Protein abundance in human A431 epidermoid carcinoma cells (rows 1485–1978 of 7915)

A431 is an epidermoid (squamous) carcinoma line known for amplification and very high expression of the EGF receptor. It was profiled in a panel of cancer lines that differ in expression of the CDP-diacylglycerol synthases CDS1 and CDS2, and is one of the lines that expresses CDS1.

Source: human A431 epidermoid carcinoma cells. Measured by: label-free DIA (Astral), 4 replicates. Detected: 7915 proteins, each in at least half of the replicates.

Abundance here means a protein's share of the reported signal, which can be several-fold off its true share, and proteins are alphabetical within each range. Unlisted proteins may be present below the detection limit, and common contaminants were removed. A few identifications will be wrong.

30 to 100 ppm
gene_name,accession,protein_name
AACS,Q86V21,Acetoacetyl-CoA synthetase
ABCB7,O75027,"Iron-sulfur clusters transporter ABCB7, mitochondrial"
ABHD14B,Q96IU4,Putative protein-lysine deacylase ABHD14B
ABI1,Q8IZP0,Abl interactor 1
ACADM,P11310,"Medium-chain specific acyl-CoA dehydrogenase, mitochondrial"
ACO2,Q99798,"Aconitate hydratase, mitochondrial"
ACOT9,Q9Y305,"Acyl-coenzyme A thioesterase 9, mitochondrial"
ACSL4,O60488,Long-chain-fatty-acid--CoA ligase 4
ACTN2,P35609,Alpha-actinin-2
ACTR1A,P61163,Alpha-centractin
AFDN,P55196,Afadin
AGPS,O00116,"Alkyldihydroxyacetonephosphate synthase, peroxisomal"
AIFM2,Q9BRQ8,Ferroptosis suppressor protein 1
AIP,O00170,AH receptor-interacting protein
AK1,P00568,Adenylate kinase isoenzyme 1
AK3,Q9UIJ7,"GTP:AMP phosphotransferase AK3, mitochondrial"
AKT1S1,Q96B36,Proline-rich AKT1 substrate 1
ALCAM,Q13740,CD166 antigen
AP1S1,P61966,AP-1 complex subunit sigma-1A
AP2A2,O94973,AP-2 complex subunit alpha-2
AP3D1,O14617,AP-3 complex subunit delta-1
AQR,O60306,RNA helicase aquarius
ARFGAP1,Q8N6T3,ADP-ribosylation factor GTPase-activating protein 1
ARL2,P36404,ADP-ribosylation factor-like protein 2
ARL6IP5,O75915,PRA1 family protein 3
ARL8B/ARL8A,Q9NVJ2,ADP-ribosylation factor-like protein 8B
ARPC1A,Q92747,Actin-related protein 2/3 complex subunit 1A
ARPP19,P56211,cAMP-regulated phosphoprotein 19
ASF1B,Q9NVP2,Histone chaperone ASF1B
ASMTL,O95671,Probable bifunctional dTTP/UTP pyrophosphatase/methyltransferase protein
ASS1,P00966,Argininosuccinate synthase
ATP5MK,Q96IX5,"ATP synthase F(0) complex subunit k, mitochondrial"
ATP6V1C1,P21283,V-type proton ATPase subunit C 1
ATP6V1G1,O75348,V-type proton ATPase subunit G 1
BAIAP2,Q9UQB8,BAR/IMD domain-containing adapter protein 2
BAX,Q07812,Apoptosis regulator BAX
BCAM,P50895,Basal cell adhesion molecule
BCAR1,P56945,Breast cancer anti-estrogen resistance protein 1
BIN1,O00499,Myc box-dependent-interacting protein 1
BLVRA,P53004,Biliverdin reductase A
BMS1,Q14692,Ribosome biogenesis protein BMS1 homolog
BRCC3,P46736,Lys-63-specific deubiquitinase BRCC36
BUD23,O43709,18S rRNA (guanine-N(7))-methyltransferase
C19orf53,Q9UNZ5,Leydig cell tumor 10 kDa protein homolog
C8orf33,Q9H7E9,UPF0488 protein C8orf33
CAPZA2,P47755,F-actin-capping protein subunit alpha-2
CASP3,P42574,Caspase-3
CBFB,Q13951,Core-binding factor subunit beta
CBX1,P83916,Chromobox protein homolog 1
CCAR1,Q8IX12,Cell division cycle and apoptosis regulator protein 1
CCDC12,Q8WUD4,Coiled-coil domain-containing protein 12
CCDC43,Q96MW1,Coiled-coil domain-containing protein 43
CCDC6,Q16204,Coiled-coil domain-containing protein 6
CCNK,O75909,Cyclin-K
CDC23,Q9UJX2,Cell division cycle protein 23 homolog
CDC73,Q6P1J9,Parafibromin
CDH1,P12830,Cadherin-1
CDK11A/CDK11B,Q9UQ88,Cyclin-dependent kinase 11A
CDK2,P24941,Cyclin-dependent kinase 2
CEBPZ,Q03701,CCAAT/enhancer-binding protein zeta
CFAP20,Q9Y6A4,Cilia- and flagella-associated protein 20
CHMP3,Q9Y3E7,Charged multivesicular body protein 3
CIAO1,O76071,Probable cytosolic iron-sulfur protein assembly protein CIAO1
CIAPIN1,Q6FI81,Anamorsin
CIP2A,Q8TCG1,Protein CIP2A
CIRBP,Q14011,Cold-inducible RNA-binding protein
CKAP5,Q14008,Cytoskeleton-associated protein 5
CLCC1,Q96S66,Chloride channel CLIC-like protein 1
CMAS,Q8NFW8,N-acylneuraminate cytidylyltransferase
CNOT1,A5YKK6,CCR4-NOT transcription complex subunit 1
CNPY3,Q9BT09,Protein canopy homolog 3
COPG2,Q9UBF2,Coatomer subunit gamma-2
COPS6,Q7L5N1,COP9 signalosome complex subunit 6
COPZ1,P61923,Coatomer subunit zeta-1
CPSF3,Q9UKF6,Cleavage and polyadenylation specificity factor subunit 3
CPSF7,Q8N684,Cleavage and polyadenylation specificity factor subunit 7
CRKL,P46109,Crk-like protein
CSK,P41240,Tyrosine-protein kinase CSK
CSNK2A1,P68400,Casein kinase II subunit alpha
CSRP2,Q16527,Cysteine and glycine-rich protein 2
CSTF1,Q05048,Cleavage stimulation factor subunit 1
CSTF2,P33240,Cleavage stimulation factor subunit 2
CSTF3,Q12996,Cleavage stimulation factor subunit 3
CTBP2,P56545,C-terminal-binding protein 2
CTNNA2,P26232,Catenin alpha-2
CTNNBL1,Q8WYA6,Beta-catenin-like protein 1
CTR9,Q6PD62,RNA polymerase-associated protein CTR9 homolog
CTSH,P09668,Pro-cathepsin H
CUL2,Q13617,Cullin-2
CUL3,Q13618,Cullin-3
CYB5B,O43169,Cytochrome b5 type B
CYP51A1,Q16850,Lanosterol 14-alpha demethylase
DAP3,P51398,Small ribosomal subunit protein mS29
DCTN1,Q14203,Dynactin subunit 1
DCTN3,O75935,Dynactin subunit 3
DCTPP1,Q9H773,dCTP pyrophosphatase 1
DDAH1,O94760,"N(G),N(G)-dimethylarginine dimethylaminohydrolase 1"
DDX42,Q86XP3,ATP-dependent RNA helicase DDX42
DDX54,Q8TDD1,ATP-dependent RNA helicase DDX54
DERA,Q9Y315,Deoxyribose-phosphate aldolase
DERL1,Q9BUN8,Derlin-1
DFFA,O00273,DNA fragmentation factor subunit alpha
DHCR7,Q9UBM7,7-dehydrocholesterol reductase
DHX16,O60231,Pre-mRNA-splicing factor ATP-dependent RNA helicase DHX16
DHX36,Q9H2U1,ATP-dependent DNA/RNA helicase DHX36
DLAT,P10515,"Dihydrolipoyllysine-residue acetyltransferase component of pyruvate dehydrogenase complex, mitochondrial"
DNAAF5,Q86Y56,Dynein axonemal assembly factor 5
DNAJC13,O75165,DnaJ homolog subfamily C member 13
DNAJC19,Q96DA6,Mitochondrial import inner membrane translocase subunit TIM14
DNAJC2,Q99543,DnaJ homolog subfamily C member 2
DNAJC3,Q13217,DnaJ homolog subfamily C member 3
DNAJC9,Q8WXX5,DnaJ homolog subfamily C member 9
DNASE2,O00115,Deoxyribonuclease-2-alpha
DNM1L,O00429,Dynamin-1-like protein
DNM2,P50570,Dynamin-2
DPH5,Q9H2P9,Diphthine methyl ester synthase
DPP9,Q86TI2,Dipeptidyl peptidase 9
DPYSL2,Q16555,Dihydropyrimidinase-related protein 2
DRG1,Q9Y295,Developmentally-regulated GTP-binding protein 1
DTX3L,Q8TDB6,E3 ubiquitin-protein ligase DTX3L
DUSP3,P51452,Dual specificity protein phosphatase 3
DYNC1LI1,Q9Y6G9,Cytoplasmic dynein 1 light intermediate chain 1
DYNC1LI2,O43237,Cytoplasmic dynein 1 light intermediate chain 2
ECHDC1,Q9NTX5,Ethylmalonyl-CoA decarboxylase
ECI2,O75521,Enoyl-CoA delta isomerase 2
EEA1,Q15075,Early endosome antigen 1
EIF2B1,Q14232,Translation initiation factor eIF2B subunit alpha
EIF2B5,Q13144,Translation initiation factor eIF2B subunit epsilon
EMC6,Q9BV81,ER membrane protein complex subunit 6
EMC7,Q9NPA0,Endoplasmic reticulum membrane protein complex subunit 7
EMG1,Q92979,Ribosomal RNA small subunit methyltransferase NEP1
EPHA2,P29317,Ephrin type-A receptor 2
EPHX4,Q8IUS5,Epoxide hydrolase 4
EPPK1,P58107,Epiplakin
EPS8L2,Q9H6S3,Epidermal growth factor receptor kinase substrate 8-like protein 2
ERI3,O43414,ERI1 exoribonuclease 3
ERLIN1,O75477,Erlin-1
ERMP1,Q7Z2K6,Endoplasmic reticulum metallopeptidase 1
ERP44,Q9BS26,Endoplasmic reticulum resident protein 44
ESRP1,Q6NXG1,Epithelial splicing regulatory protein 1
EXOSC10,Q01780,Exosome complex component 10
EXOSC4,Q9NPD3,Exosome complex component RRP41
EXOSC7,Q15024,Exosome complex component RRP42
EXOSC9,Q06265,Exosome complex component RRP45
FAF2,Q96CS3,FAS-associated factor 2
FAHD1,Q6P587,"Oxaloacetate tautomerase FAHD1, mitochondrial"
FARSA,Q9Y285,Phenylalanine--tRNA ligase alpha subunit
FCF1,Q9Y324,rRNA-processing protein FCF1 homolog
FDFT1,P37268,Squalene synthase
FHL2,Q14192,Four and a half LIM domains protein 2
FIP1L1,Q6UN15,Pre-mRNA 3'-end-processing factor FIP1
FKBP15,Q5T1M5,FK506-binding protein 15
FLII,Q13045,Protein flightless-1 homolog
FOXK1,P85037,Forkhead box protein K1
FUBP3,Q96I24,Far upstream element-binding protein 3
GAPVD1,Q14C86,GTPase-activating protein and VPS9 domain-containing protein 1
GBE1,Q04446,"1,4-alpha-glucan-branching enzyme"
GEMIN5,Q8TEQ6,Gem-associated protein 5
GIPC1,O14908,PDZ domain-containing protein GIPC1
GLS,O94925,"Glutaminase kidney isoform, mitochondrial"
GM2A,P17900,Ganglioside GM2 activator
GNAI2,P04899,Guanine nucleotide-binding protein G(i) subunit alpha-2
GNL3,Q9BVP2,Guanine nucleotide-binding protein-like 3
GNL3L,Q9NVN8,Guanine nucleotide-binding protein-like 3-like protein
GOLGA5,Q8TBA6,Golgin subfamily A member 5
GRPEL1,Q9HAV7,"GrpE protein homolog 1, mitochondrial"
GSN,P06396,Gelsolin
GTF2B,Q00403,Transcription initiation factor IIB
H2BC26/H2BC20P/H2BC19P,Q8N257,Histone H2B type 3-B
HCCS,P53701,Holocytochrome c-type synthase
HCFC1,P51610,Host cell factor 1
HDGFL2,Q7Z4V5,Hepatoma-derived growth factor-related protein 2
HDHD5,Q9BXW7,Haloacid dehalogenase-like hydrolase domain-containing 5
HEXIM1,O94992,Protein HEXIM1
HGS,O14964,Hepatocyte growth factor-regulated tyrosine kinase substrate
HIBADH,P31937,"3-hydroxyisobutyrate dehydrogenase, mitochondrial"
HK2,P52789,Hexokinase-2
HLA-G,P17693,"HLA class I histocompatibility antigen, alpha chain G"
HMCES,Q96FZ2,Abasic site processing protein HMCES
HNRNPH2,P55795,Heterogeneous nuclear ribonucleoprotein H2
HSP90AB4P,Q58FF6,Putative heat shock protein HSP 90-beta 4
HTATIP2,Q9BUP3,Protein HTATIP2
ILK,Q13418,Scaffold protein ILK
ILKAP,Q9H0C8,Integrin-linked kinase-associated serine/threonine phosphatase 2C
IMPDH1,P20839,Inosine-5'-monophosphate dehydrogenase 1
IPO9,Q96P70,Importin-9
ISOC1,Q96CN7,Isochorismatase domain-containing protein 1
JAGN1,Q8N5M9,Protein jagunal homolog 1
JPT2,Q9H910,Jupiter microtubule associated homolog 2
KIF11,P52732,Kinesin-like protein KIF11
KPNA1,P52294,Importin subunit alpha-5
KRR1,Q13601,KRR1 small subunit processome component homolog
LACTB2,Q53H82,Endoribonuclease LACTB2
LAMC2,Q13753,Laminin subunit gamma-2
LANCL1,O43813,Glutathione S-transferase LANCL1
LARP1,Q6PKG0,La-related protein 1
LARP4,Q71RC2,La-related protein 4
LCMT1,Q9UIC8,Leucine carboxyl methyltransferase 1
LETM1,O95202,Mitochondrial proton/calcium exchanger protein
LIG1,P18858,DNA ligase 1
LLPH,Q9BRT6,Protein LLP homolog
LRRFIP1,Q32MZ4,Leucine-rich repeat flightless-interacting protein 1
LSM14A,Q8ND56,Protein LSM14 homolog A
LSM2,Q9Y333,U6 snRNA-associated Sm-like protein LSm2
LSM7,Q9UK45,U6 snRNA-associated Sm-like protein LSm7
MAL2,Q969L2,Protein MAL2
MCMBP,Q9BTE3,Mini-chromosome maintenance complex-binding protein
MEMO1,Q9Y316,Protein MEMO1
METTL1,Q9UBP6,tRNA (guanine-N(7)-)-methyltransferase
MIA3,Q5JRA6,Transport and Golgi organization protein 1 homolog
MIX23,Q4VC31,Protein MIX23
MLEC,Q14165,Malectin
MMAB,Q96EY8,Corrinoid adenosyltransferase MMAB
MMUT,P22033,"Methylmalonyl-CoA mutase, mitochondrial"
MPHOSPH10,O00566,U3 small nucleolar ribonucleoprotein protein MPP10
MRPL12,P52815,Large ribosomal subunit protein bL12m
MRPL15,Q9P015,Large ribosomal subunit protein uL15m
MRPL16,Q9NX20,Large ribosomal subunit protein uL16m
MRPL19,P49406,Large ribosomal subunit protein bL19m
MRPL27,Q9P0M9,Large ribosomal subunit protein bL27m
MRPS18A,Q9NVS2,Large ribosomal subunit protein mL66
MRPS23,Q9Y3D9,Small ribosomal subunit protein mS23
MRPS26,Q9BYN8,Small ribosomal subunit protein mS26
MRPS27,Q92552,Small ribosomal subunit protein mS27
MRPS30,Q9NP92,Large ribosomal subunit protein mL65
MRPS34,P82930,Small ribosomal subunit protein mS34
MRPS6,P82932,Small ribosomal subunit protein bS6m
MRPS7,Q9Y2R9,Small ribosomal subunit protein uS7m
MRPS9,P82933,Small ribosomal subunit protein uS9m
MSH2,P43246,DNA mismatch repair protein Msh2
MTX1,Q13505,Metaxin-1
MYL3/MYL1,P08590,Myosin light chain 3
MYO1D,O94832,Unconventional myosin-Id
NACA4P,Q9BZK3,Putative nascent polypeptide-associated complex subunit alpha-like protein
NAE1,Q13564,NEDD8-activating enzyme E1 regulatory subunit
NAPA,P54920,Alpha-soluble NSF attachment protein
NAXD,Q8IW45,ATP-dependent (S)-NAD(P)H-hydrate dehydratase
NCAPD2,Q15021,Condensin complex subunit 1
NCAPG,Q9BPX3,Condensin complex subunit 3
NCBP1,Q09161,Nuclear cap-binding protein subunit 1
NCLN,Q969V3,BOS complex subunit NCLN
NDRG1,Q92597,Protein NDRG1
NDUFA10,O95299,"NADH dehydrogenase [ubiquinone] 1 alpha subcomplex subunit 10, mitochondrial"
NDUFA13,Q9P0J0,NADH dehydrogenase [ubiquinone] 1 alpha subcomplex subunit 13
NDUFA2,O43678,NADH dehydrogenase [ubiquinone] 1 alpha subcomplex subunit 2
NDUFA4,O00483,Cytochrome c oxidase subunit NDUFA4
NDUFA7,O95182,NADH dehydrogenase [ubiquinone] 1 alpha subcomplex subunit 7
NDUFB10,O96000,NADH dehydrogenase [ubiquinone] 1 beta subcomplex subunit 10
NDUFB11,Q9NX14,"NADH dehydrogenase [ubiquinone] 1 beta subcomplex subunit 11, mitochondrial"
NDUFB4,O95168,NADH dehydrogenase [ubiquinone] 1 beta subcomplex subunit 4
NDUFS3,O75489,"NADH dehydrogenase [ubiquinone] iron-sulfur protein 3, mitochondrial"
NDUFV1,P49821,"NADH dehydrogenase [ubiquinone] flavoprotein 1, mitochondrial"
NEK9,Q8TD19,Serine/threonine-protein kinase Nek9
NEMF,O60524,Ribosome quality control complex subunit NEMF
NFS1,Q9Y697,Cysteine desulfurase
NGDN,Q8NEJ9,Neuroguidin
NIFK,Q9BYG3,MKI67 FHA domain-interacting nucleolar phosphoprotein
NMD3,Q96D46,60S ribosomal export protein NMD3
NME7,Q9Y5B8,Nucleoside diphosphate kinase homolog 7
NOB1,Q9ULX3,RNA-binding protein NOB1
NOC4L,Q9BVI4,Nucleolar complex protein 4 homolog
NOMO1/NOMO2,Q15155,BOS complex subunit NOMO1
NOP10,Q9NPE3,H/ACA ribonucleoprotein complex subunit 3
NRBP1,Q9UHY1,Nuclear receptor-binding protein
NSA2,O95478,Ribosome biogenesis protein NSA2 homolog
NSDHL,Q15738,"Sterol-4-alpha-carboxylate 3-dehydrogenase, decarboxylating"
NUCB2,P80303,Nucleobindin-2
NUDCD2,Q8WVJ2,NudC domain-containing protein 2
NUMA1,Q14980,Nuclear mitotic apparatus protein 1
NUP205,Q92621,Nuclear pore complex protein Nup205
NUP37,Q8NFH4,Nucleoporin Nup37
OAS3,Q9Y6K5,2'-5'-oligoadenylate synthase 3
OCIAD2,Q56VL3,OCIA domain-containing protein 2
OPA1,O60313,"Dynamin-like GTPase OPA1, mitochondrial"
OSBP,P22059,Oxysterol-binding protein 1
P3H2,Q8IVL5,Prolyl 3-hydroxylase 2
P4HA1,P13674,Prolyl 4-hydroxylase subunit alpha-1
PAIP1,Q9H074,Polyadenylate-binding protein-interacting protein 1
PAK1IP1,Q9NWT1,p21-activated protein kinase-interacting protein 1
PALS1,Q8N3R9,Protein PALS1
PARD3,Q8TEW0,Partitioning defective 3 homolog
PARP14,Q460N5,Protein mono-ADP-ribosyltransferase PARP14
PATJ,Q8NI35,InaD-like protein
PCK2,Q16822,"Phosphoenolpyruvate carboxykinase [GTP], mitochondrial"
PCYT1A,P49585,Choline-phosphate cytidylyltransferase A
PDCL3,Q9H2J4,Phosducin-like protein 3
PDHB,P11177,"Pyruvate dehydrogenase E1 component subunit beta, mitochondrial"
PDP1,Q9P0J1,"[Pyruvate dehydrogenase [acetyl-transferring]]-phosphatase 1, mitochondrial"
PDS5B,Q9NTI5,Sister chromatid cohesion protein PDS5 homolog B
PDXDC1,Q6P996,Pyridoxal-dependent decarboxylase domain-containing protein 1
PEX14,O75381,Peroxisomal membrane protein PEX14
PFAS,O15067,Phosphoribosylformylglycinamidine synthase
PFN3,P60673,Profilin-3
PGRMC2,O15173,Membrane-associated progesterone receptor component 2
PHIP,Q8WWQ0,PH-interacting protein
PIN1,Q13526,Peptidyl-prolyl cis-trans isomerase NIMA-interacting 1
PITPNA,Q00169,Phosphatidylinositol transfer protein alpha isoform
PLCB3,Q01970,"1-phosphatidylinositol 4,5-bisphosphate phosphodiesterase beta-3"
PLCG1,P19174,"1-phosphatidylinositol 4,5-bisphosphate phosphodiesterase gamma-1"
PLOD3,O60568,Multifunctional procollagen lysine hydroxylase and glycosyltransferase LH3
PLPBP,O94903,Pyridoxal phosphate homeostasis protein
PLRG1,O43660,Pleiotropic regulator 1
PLXNB2,O15031,Plexin-B2
PMPCA,Q10713,Mitochondrial-processing peptidase subunit alpha
PMVK,Q15126,Phosphomevalonate kinase
PNPT1,Q8TCS8,"Polyribonucleotide nucleotidyltransferase 1, mitochondrial"
POFUT1,Q9H488,GDP-fucose protein O-fucosyltransferase 1
POLDIP2,Q9Y2S7,Polymerase delta-interacting protein 2
POLE3,Q9NRF9,DNA polymerase epsilon subunit 3
POLR1A,O95602,DNA-directed RNA polymerase I subunit RPA1
POLR2A,P24928,DNA-directed RNA polymerase II subunit RPB1
POLR2C,P19387,DNA-directed RNA polymerase II subunit RPB3
POLR2K,P53803,"DNA-directed RNA polymerases I, II, and III subunit RPABC4"
POLR2L,P62875,"DNA-directed RNA polymerases I, II, and III subunit RPABC5"
PPAN,Q9NQ55,Suppressor of SWI4 1 homolog
PPIH,O43447,Peptidyl-prolyl cis-trans isomerase H
PPME1,Q9Y570,Protein phosphatase methylesterase 1
PPP1R12A,O14974,Protein phosphatase 1 regulatory subunit 12A
PPP1R13L,Q8WUF5,RelA-associated inhibitor
PPP1R2/PPP1R2B,P41236,Protein phosphatase inhibitor 2
PPP2R2A,P63151,Serine/threonine-protein phosphatase 2A 55 kDa regulatory subunit B alpha isoform
PPP3CA,Q08209,Protein phosphatase 3 catalytic subunit alpha
PPP4C,P60510,Serine/threonine-protein phosphatase 4 catalytic subunit
PPP6C,O00743,Serine/threonine-protein phosphatase 6 catalytic subunit
PREP,P48147,Prolyl endopeptidase
PRKAR2A,P13861,cAMP-dependent protein kinase type II-alpha regulatory subunit
PROSER2,Q86WR7,Proline and serine-rich protein 2
PRPF31,Q8WWY3,U4/U6 small nuclear ribonucleoprotein Prp31
PRPF4,O43172,U4/U6 small nuclear ribonucleoprotein Prp4
PRPF6,O94906,Pre-mRNA-processing factor 6
PRPS2,P11908,Ribose-phosphate pyrophosphokinase 2
PSAP,P07602,Prosaposin
PSIP1,O75475,PC4 and SFRS1-interacting protein
PSMD9,O00233,26S proteasome non-ATPase regulatory subunit 9
PSPC1,Q8WXF1,Paraspeckle component 1
PTBP3,O95758,Polypyrimidine tract-binding protein 3
PTK7,Q13308,Inactive tyrosine-protein kinase 7
PTPA,Q15257,Serine/threonine-protein phosphatase 2A activator
PUM3,Q15397,Pumilio homolog 3
PURA,Q00577,Transcriptional activator protein Pur-alpha
PWP1,Q13610,Periodic tryptophan protein 1 homolog
PYCR1,P32322,"Pyrroline-5-carboxylate reductase 1, mitochondrial"
PYGL,P06737,"Glycogen phosphorylase, liver form"
RAB11A,P62491,Ras-related protein Rab-11A
RAB1B/RAB1C,Q9H0U4,Ras-related protein Rab-1B
RAB25,P57735,Ras-related protein Rab-25
RAB32,Q13637,Ras-related protein Rab-32
RAB35,Q15286,Ras-related protein Rab-35
RAB6A,P20340,Ras-related protein Rab-6A
RAC2,P15153,Ras-related C3 botulinum toxin substrate 2
RAD50,Q92878,DNA repair protein RAD50
RALYL,Q86SE5,RNA-binding Raly-like protein
RANBP2,P49792,E3 SUMO-protein ligase RanBP2
RANBP6,O60518,Ran-binding protein 6
RAP2B,P61225,Ras-related protein Rap-2b
RBBP6,Q7Z6E9,E3 ubiquitin-protein ligase RBBP6
RBM28,Q9NW13,RNA-binding protein 28
RCN2,Q14257,Reticulocalbin-2
RDH14,Q9HBH5,Retinol dehydrogenase 14
RECQL,P46063,ATP-dependent DNA helicase Q1
REXO2,Q9Y3B8,"Oligoribonuclease, mitochondrial"
RFC5,P40937,Replication factor C subunit 5
RIOX2,Q8IUF8,Ribosomal oxygenase 2
RMDN1,Q96DB5,Regulator of microtubule dynamics protein 1
RNF114,Q9Y508,E3 ubiquitin-protein ligase RNF114
RNPEP,Q9H4A4,Aminopeptidase B
ROCK2,O75116,Rho-associated protein kinase 2
RPL26L1,Q9UNX3,Ribosomal protein uL24-like
RPL39/RPL39P5,P62891,Large ribosomal subunit protein eL39
RPRD1B,Q9NQG5,Regulation of nuclear pre-mRNA domain-containing protein 1B
RPS27A,P62979,Ubiquitin-ribosomal protein eS31 fusion protein
RRAS2,P62070,Ras-related protein R-Ras2
RRP1,P56182,Ribosomal RNA processing protein 1 homolog A
RRP9,O43818,U3 small nucleolar RNA-interacting protein 2
S100A14,Q9HCY8,Protein S100-A14
SAA1/SAA2,P0DJI8,Serum amyloid A-1 protein
SAAL1,Q96ER3,Protein SAAL1
SAMM50,Q9Y512,Sorting and assembly machinery component 50 homolog
SART1,O43290,U4/U6.U5 tri-snRNP-associated protein 1
SCAMP3,O14828,Secretory carrier-associated membrane protein 3
SCPEP1,Q9HB40,Retinoid-inducible serine carboxypeptidase
SDCBP,O00560,Syntenin-1
SDF2L1,Q9HCN8,Stromal cell-derived factor 2-like protein 1
SEC23IP,Q9Y6Y8,SEC23-interacting protein
SEC31A,O94979,Protein transport protein Sec31A
SEPTIN11,Q9NVA2,Septin-11
SEPTIN8,Q92599,Septin-8
SF3B4,Q15427,Splicing factor 3B subunit 4
SFXN1,Q9H9B4,Sideroflexin-1
SGPL1,O95470,Sphingosine-1-phosphate lyase 1
SGTA,O43765,Small glutamine-rich tetratricopeptide repeat-containing protein alpha
SKIC8,Q9GZS3,Superkiller complex protein 8
SLC16A3,O15427,Monocarboxylate transporter 4
SLC25A11,Q02978,Mitochondrial 2-oxoglutarate/malate carrier protein
SLC25A13,Q9UJS0,"Electrogenic aspartate/glutamate antiporter SLC25A13, mitochondrial"
SLC38A5,Q8WUX1,Sodium-coupled neutral amino acid transporter 5
SLK,Q9H2G2,STE20-like serine/threonine-protein kinase
SLTM,Q9NWH9,SAFB-like transcription modulator
SMARCC1,Q92922,SWI/SNF complex subunit SMARCC1
SMARCC2,Q8TAQ2,SWI/SNF complex subunit SMARCC2
SNW1,Q13573,SNW domain-containing protein 1
SNX1,Q13596,Sorting nexin-1
SNX2,O60749,Sorting nexin-2
SNX6,Q9UNH7,Sorting nexin-6
SOAT1,P35610,Sterol O-acyltransferase 1
SPTLC1,O15269,Serine palmitoyltransferase 1
SPTLC2,O15270,Serine palmitoyltransferase 2
SQOR,Q9Y6N5,"Sulfide:quinone oxidoreductase, mitochondrial"
SRI,P30626,Sorcin
SRP68,Q9UHB9,Signal recognition particle subunit SRP68
SRSF5,Q13243,Serine/arginine-rich splicing factor 5
STAU1,O95793,Double-stranded RNA-binding protein Staufen homolog 1
STIM1,Q13586,Stromal interaction molecule 1
STK26,Q9P289,Serine/threonine-protein kinase 26
STRN3,Q13033,Striatin-3
STUB1,Q9UNE7,E3 ubiquitin-protein ligase CHIP
STXBP2,Q15833,Syntaxin-binding protein 2
SUCLA2,Q9P2R7,"Succinate--CoA ligase [ADP-forming] subunit beta, mitochondrial"
SUCLG2,Q96I99,"Succinate--CoA ligase [GDP-forming] subunit beta, mitochondrial"
SUPT5H,O00267,Transcription elongation factor SPT5
SYAP1,Q96A49,Synapse-associated protein 1
TAPBP,O15533,Tapasin
TBC1D15,Q8TC07,TBC1 domain family member 15
TBCC,Q15814,Tubulin-specific chaperone C
TBCD,Q9BTW9,Tubulin-specific chaperone D
TBL2,Q9Y4P3,Transducin beta-like protein 2
TBL3,Q12788,Transducin beta-like protein 3
TCAF1,Q9Y4C2,TRPM8 channel-associated factor 1
TERF2IP,Q9NYB0,Telomeric repeat-binding factor 2-interacting protein 1
TES,Q9UGI8,Testin
THOP1,P52888,Thimet oligopeptidase
TJP1,Q07157,Tight junction protein 1
TJP2,Q9UDY2,Tight junction protein 2
TLN2,Q9Y4G6,Talin-2
TM9SF3,Q9HD45,Transmembrane 9 superfamily member 3
TM9SF4,Q92544,Transmembrane 9 superfamily member 4
TMEM248,Q9NWD8,Transmembrane protein 248
TMEM41B,Q5BJD5,Transmembrane protein 41B
TMPO,P42166,"Lamina-associated polypeptide 2, isoform alpha"
TNKS1BP1,Q9C0C2,182 kDa tankyrase-1-binding protein
TNPO3,Q9Y5L0,Transportin-3
TOMM20,Q15388,Mitochondrial import receptor subunit TOM20 homolog
TOR1AIP2,Q8NFQ8,Torsin-1A-interacting protein 2
TRA2A,Q13595,Transformer-2 protein homolog alpha
TRIM29,Q14134,Tripartite motif-containing protein 29
TRIP10,Q15642,Cdc42-interacting protein 4
TRIP6,Q15654,Thyroid receptor-interacting protein 6
TRMT61A,Q96FX7,tRNA (adenine(58)-N(1))-methyltransferase catalytic subunit TRMT61A
TSFM,P43897,"Elongation factor Ts, mitochondrial"
TSNAX,Q99598,Translin-associated protein X
TTC4,O95801,Tetratricopeptide repeat protein 4
TUBG1/TUBG2,P23258,Tubulin gamma-1 chain
TXNDC9,O14530,Thioredoxin domain-containing protein 9
UACA,Q9BZF9,Uveal autoantigen with coiled-coil domains and ankyrin repeats
UBA6,A0AVT1,Ubiquitin-like modifier-activating enzyme 6
UBA7,P41226,Ubiquitin-like modifier-activating enzyme 7
UBE2O,Q9C0C9,(E3-independent) E2 ubiquitin-conjugating enzyme
UBE2S,Q16763,Ubiquitin-conjugating enzyme E2 S
UBQLN1,Q9UMX0,Ubiquilin-1
UBR4,Q5T4S7,E3 ubiquitin-protein ligase UBR4
UBXN7,O94888,UBX domain-containing protein 7
UFL1,O94874,E3 UFM1-protein ligase 1
UFM1,P61960,Ubiquitin-fold modifier 1
UGGT1,Q9NYU2,UDP-glucose:glycoprotein glucosyltransferase 1
UHRF1,Q96T88,E3 ubiquitin-protein ligase UHRF1
UNC45A,Q9H3U1,Protein unc-45 homolog A
UQCR10,Q9UDW1,Cytochrome b-c1 complex subunit 9
UQCRH,P07919,"Cytochrome b-c1 complex subunit 6, mitochondrial"
UQCRQ,O14949,Cytochrome b-c1 complex subunit 8
USP14,P54578,Ubiquitin carboxyl-terminal hydrolase 14
USP9X,Q93008,Ubiquitin carboxyl-terminal hydrolase 9X
UTP15,Q8TED0,U3 small nucleolar RNA-associated protein 15 homolog
UTP18,Q9Y5J1,U3 small nucleolar RNA-associated protein 18 homolog
VAMP7,P51809,Vesicle-associated membrane protein 7
VANGL1,Q8TAA9,Vang-like protein 1
VPS16,Q9H269,Vacuolar protein sorting-associated protein 16 homolog
VRK1,Q99986,Serine/threonine-protein kinase VRK1
WBP2,Q969T9,WW domain-binding protein 2
WDR12,Q9GZL7,Ribosome biogenesis protein WDR12
WDR18,Q9BV38,WD repeat-containing protein 18
WDR3,Q9UNX4,WD repeat-containing protein 3
XAB2,Q9HCS7,Pre-mRNA-splicing factor SYF1
XPNPEP1,Q9NQW7,Xaa-Pro aminopeptidase 1
XPO6,Q96QU8,Exportin-6
YTHDC1,Q96MU7,YTH domain-containing protein 1
ZC3H14,Q6PJT7,Zinc finger CCCH domain-containing protein 14
ZC3H18,Q86VM9,Zinc finger CCCH domain-containing protein 18
ZC3HAV1,Q7Z2W4,Zinc finger CCCH-type antiviral protein 1
ZFP36L1,Q07352,mRNA decay activator protein ZFP36L1
ZFR,Q96KR1,Zinc finger RNA-binding protein
ZNF185,O15231,Zinc finger protein 185
ZNF326,Q5BKZ1,DBIRD complex subunit ZNF326
ZRANB2,O95218,Zinc finger Ran-binding domain-containing protein 2
ZYX,Q15942,Zyxin